**Gallus gallus FBXO3 (F-box protein 3)**

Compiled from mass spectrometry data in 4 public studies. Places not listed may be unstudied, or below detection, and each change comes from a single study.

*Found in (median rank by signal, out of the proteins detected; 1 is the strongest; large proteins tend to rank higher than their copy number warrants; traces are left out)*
brain — rank 2300 of 6300 (1 study)
liver — rank 2500 of 5300 (1 study)
midbrain — rank 3300 of 5800 (1 study)
bursa of Fabricius (Gallus gallus with Reticuloendotheliosis virus) — rank 3900 of 5600 (1 study)